Title: Chlamydomonas reinhardtii CHLRE_02g145100v5 (Calcium-transporting ATPase)

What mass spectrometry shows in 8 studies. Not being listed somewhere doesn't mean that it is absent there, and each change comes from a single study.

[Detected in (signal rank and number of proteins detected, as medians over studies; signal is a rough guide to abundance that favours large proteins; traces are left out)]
  cultured cells — no. 1500 of 3500 (3 studies, 1300 to 3300)

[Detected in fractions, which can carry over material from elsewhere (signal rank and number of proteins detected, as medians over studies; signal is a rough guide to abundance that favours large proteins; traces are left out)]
  cultured cells, extracellular vesicles — no. 12 of 1400 (1 study)
  cilia — no. 34 of 1100 (1 study)
  cultured cells, cilia — no. 44 of 820 (1 study)

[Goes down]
  high light for 24 h vs normal light [Chlamydomonas reinhardtii cells grown photoautotrophically in TP medium (strains CC-124, CC-125 and CC-4375 IFT46::YFP)]: quantified only in normal light (n=12)

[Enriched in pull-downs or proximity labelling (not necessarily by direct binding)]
  IFT172 968-C pull-down vs His-TEV protease control pull-down [pull-downs with His-IFT172 C-terminal fragment (968-C) beads from solubilized flagella extract of Chlamydomonas reinhardtii vs pull-downs with His-TEV protease beads from solubilized flagella extract of Chlamydomonas reinhardtii]: 2.1-fold (n=3, technical repeats)

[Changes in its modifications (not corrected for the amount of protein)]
  S1108 phosphorylation (CHLRE_02g145100v5): high light for 24 h vs normal light [Chlamydomonas reinhardtii cells grown photoautotrophically in TP medium (strains CC-124, CC-125 and CC-4375 IFT46::YFP)]: 7.9-fold lower (n=12)
  S1119 phosphorylation (CHLRE_02g145100v5): high light for 24 h vs normal light [Chlamydomonas reinhardtii cells grown photoautotrophically in TP medium (strains CC-124, CC-125 and CC-4375 IFT46::YFP)]: 4.7-fold lower (n=12)